## Homo sapiens SH2D3C, SH2 domain-containing protein 3C

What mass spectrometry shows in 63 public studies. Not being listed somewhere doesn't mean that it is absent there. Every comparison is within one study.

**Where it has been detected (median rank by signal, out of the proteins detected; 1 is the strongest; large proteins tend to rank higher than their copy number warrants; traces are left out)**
skin-derived mast cells	no. 420 of 4100 (1 study)
vertebra	no. 1100 of 5700 (1 study)
pelvis	no. 1500 of 5400 (1 study)
endothelial colony forming cells	no. 2400 of 8300 (1 study)
dermal microvascular endothelial cells	no. 2600 of 6500 (1 study)
peripheral blood mononuclear cells	no. 2500 of 5500 (2 studies, 2300 to 2700)
skull	no. 2400 of 5100 (1 study)
pelvis bone marrow	no. 2500 of 5500 (1 study)
CD8+ CAR-T cells	no. 2800 of 6400 (1 study)
substantia nigra	no. 2700 of 5200 (1 study)
umbilical vein endothelial cells	no. 2900 of 6200 (2 studies, 1800 to 4000)
vertebra bone marrow	no. 2900 of 5400 (1 study)
NCI-H929 cells	no. 3600 of 8500 (1 study)
placenta barrier model	no. 3300 of 7000 (1 study)
prefrontal cortex	no. 3700 of 8500 (1 study)
lung endothelial cells	no. 3700 of 8500 (1 study)
blood neutrophils	no. 2700 of 4100 (5 studies, 2000 to 3000)
neutrophils	no. 2800 of 4100 (2 studies, 2200 to 3400)
MAST109 cells	no. 4100 of 8700 (1 study)
T cells	no. 3000 of 4800 (2 studies, 2800 to 3300)
KCNR cells	no. 4100 of 8700 (1 study)
kidney endothelial cells	no. 4100 of 8500 (1 study)
dermal lymphatic endothelial cells	no. 3100 of 4600 (1 study)
HMy2.C1R cells	no. 4000 of 7700 (1 study)
cardiac endothelial cells	no. 4200 of 8400 (1 study)
brain microvascular endothelial cells	no. 3700 of 6500 (2 studies, 2900 to 4500)
induced neurons	no. 4100 of 7600 (3 studies, 4000 to 4600)
liver sinusoidal endothelial cells	no. 3900 of 6800 (1 study)
brain endothelial cells	no. 4400 of 8500 (1 study)
liver endothelial cells	no. 4400 of 8400 (1 study)
Mast97 cells	no. 4500 of 8700 (1 study)
blood outgrowth endothelial cells	no. 4500 of 8300 (1 study)
MM.1S cells	no. 4500 of 8300 (1 study)
2-cell embryo	no. 3900 of 6100 (1 study)
cortical organoids	no. 3900 of 6100 (1 study)
HUVEC	no. 4400 of 7500 (4 studies, 2900 to 4700)
KBM-7 cells	no. 4400 of 7500 (1 study)
aortic endothelial cells	no. 4800 of 8600 (1 study)
peripheral blood leukemia cells	no. 3900 of 5600 (1 study)
iPSC-derived dopaminergic neurons	no. 5300 of 8800 (1 study)
lymphoma cell lines	no. 5500 of 9100 (1 study)
JJN-3 cells	no. 5300 of 8400 (1 study)
RC-K8 cells	no. 5300 of 7800 (1 study)
SEM cells	no. 5500 of 8100 (1 study)

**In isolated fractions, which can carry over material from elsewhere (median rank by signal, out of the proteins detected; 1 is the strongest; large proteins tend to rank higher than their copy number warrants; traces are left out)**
angular gyrus, sarkosyl-insoluble fraction	no. 2100 of 7500 (1 study)

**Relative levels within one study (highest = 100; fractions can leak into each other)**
TALL-104 cells 100, COG-LL-394h cells 96, MHH-CALL-4 cells 80, CCRF-HSB-2 cells 78, down to DND-41 cells 28
fractions of blood plasma: whole 100, depleted of abundant proteins 61

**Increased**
development group (neonates and infants) vs children and adults, in brain microvessels isolated from post-mortem human cortex: 2.9× (n=10)
cortical organoids (IDMA medium) vs undifferentiated iPSCs, in 10-week cortical organoids differentiated from human induced pluripotent stem cells vs human induced pluripotent stem cells (UCLiOO017-A-1 line): quantified only in IDMA organoid (n=3)
14 days of differentiation (PBS) vs undifferentiated, in human neural stem cells differentiated in culture for 14 days vs human neural stem cells in culture: 2.1× (n=3)
day 7 of neuronal induction vs undifferentiated iPSCs, in human iPSC-derived cells carrying doxycycline-inducible NGN2, cultured feeder-free: quantified only in Day 7 neurons (n=3)
day 14 of neuronal induction vs undifferentiated iPSCs, in human iPSC-derived cells carrying doxycycline-inducible NGN2, cultured feeder-free: quantified only in Day 14 neurons (n=3)
day 3 of neuronal differentiation vs undifferentiated iPSCs, in human KOLF2.1J iPSCs differentiated into neurons in culture: 460× (n=5)
day 7 of neuronal differentiation vs undifferentiated iPSCs, in human KOLF2.1J iPSCs differentiated into neurons in culture: 6400× (n=5)
day 10 of neuronal differentiation vs undifferentiated iPSCs, in human KOLF2.1J iPSCs differentiated into neurons in culture: 9400× (n=5)
day 14 of neuronal differentiation vs undifferentiated iPSCs, in human KOLF2.1J iPSCs differentiated into neurons in culture: 10000× (n=5); this study has 2 more such comparisons
MYLIP knockdown vs non-targeting control, in lysosomes isolated by Lyso-IP from human K562 CRISPRi cells (total lysosomal extract): 1.5× (n=3)
day 15 of differentiation vs day 0, wild type, in human LUHMES cells differentiated towards neurons in culture: quantified only in WT day 15 (n=3)
CAF-induced MDSC vs immature dendritic cells, in monocyte-derived myeloid cells from healthy human blood donors: quantified only in CAF-induced MDSC (n=3)
rosiglitazone vs DMSO (8 days), in in vitro differentiated human SGBS adipocytes: 3.6× (n=3)
10 µM TBBPS vs DMSO (8 days), in in vitro differentiated human SGBS adipocytes: 2× (n=4)
10 µM TCBPA vs DMSO (8 days), in in vitro differentiated human SGBS adipocytes: 4.9× (n=4)
reconditioning with whole blood vs decellularized, in tissue-engineered human veins: 2.6× (n=15)

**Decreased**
EBV infection (2 days) vs uninfected, in primary B cells isolated from human peripheral blood and cultured: 2.3× (n=3)
EBV infection (4 days) vs uninfected, in primary B cells isolated from human peripheral blood and cultured: 1.5× (n=3)
EBV infection (7 days) vs uninfected, in primary B cells isolated from human peripheral blood and cultured: 1.4× (n=3)
miR-143 mimic vs scrambled control miRNA, in primary human retinal endothelial cells: 2.8× (n=4)
early-onset Alzheimer's disease vs age-matched cognitively unimpaired younger controls, in post-mortem middle temporal lobe grey matter from human donors: 1.5× (n=11)
PMA-differentiated M0 macrophages vs undifferentiated THP-1 monocytes, in PMA-differentiated human THP-1 macrophages vs human THP-1 cells: quantified only in THP-1 monocytes (n=3)

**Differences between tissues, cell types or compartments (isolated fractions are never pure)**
HUVECs vs iPSCs, in Homo sapiens: 10× higher (n=3)
skull vs vertebra, in Homo sapiens: 1.7× lower (n=15)

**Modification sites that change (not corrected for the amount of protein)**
S22 phosphorylation (Q8N5H7): SCF (8 min) vs untreated, in human skin-derived mast cells cultured from skin: 2.9× lower (n=3)
S22 phosphorylation (Q8N5H7): SCF (30 min) vs untreated, in human skin-derived mast cells cultured from skin: 2.4× lower (n=3)
S22 phosphorylation (Q8N5H7): SCF (8 min) vs untreated, in human skin-derived mast cells cultured from foreskin tissue: 2.9× lower (n=3)
S22 phosphorylation (Q8N5H7): SCF (30 min) vs untreated, in human skin-derived mast cells cultured from foreskin tissue: 2.4× lower (n=3)
S343 phosphorylation (Q8N5H7): 30 min anti-IgM stimulation vs unstimulated, both with DMSO solvent, in human BL-2 Burkitt lymphoma cells: 1.6× lower (n=2)
S440 phosphorylation (Q8N5H7): 2 µM rosiglitazone vs solvent control, in differentiated human SGBS adipocytes at day 12: quantified only in rosiglitazone (n=4)
S447 phosphorylation (Q8N5H7): 10% serum (10 min) vs untreated, in human HaCaT cells: 8.3× higher (n=4)
Y183 phosphorylation (Q8N5H7): 30 min anti-IgM stimulation vs unstimulated, both with DMSO solvent, in human BL-2 Burkitt lymphoma cells: 3.4× higher (n=2)
Y183 phosphotyrosine (Q8N5H7): BTK L528W vs wild-type BTK, both DMSO-treated, in human TMD8 lymphoma cells expressing BTK: 2.1× higher (n=2)
Y183 phosphotyrosine (Q8N5H7): pirtobrutinib vs DMSO in wild-type BTK cells, in human TMD8 lymphoma cells expressing BTK: 1.4× higher (n=2)
Y183 tyrosine phosphorylation (Q8N5H7): 3-IB-PP1 (120 min) vs DMSO, in human TMD8 B-cell lymphoma cells expressing analog-sensitive CSK-T266G: 2.2× lower (n=2)
Y316 tyrosine phosphorylation (Q8N5H7): CSK inhibitor (15 min) vs DMSO, in human TMD8 B-cell lymphoma cells: 4.6× higher (n=3)
Y316 tyrosine phosphorylation (Q8N5H7): CSK inhibitor (120 min) vs DMSO, in human TMD8 B-cell lymphoma cells: 1.9× higher (n=3)
Y495 tyrosine phosphorylation (Q8N5H7): CSK inhibitor (15 min) vs DMSO, in human HBL1 B-cell lymphoma cells: 1.6× lower (n=3)
Y495 tyrosine phosphorylation (Q8N5H7): CSK inhibitor (120 min) vs DMSO, in human HBL1 B-cell lymphoma cells: 2.1× lower (n=3)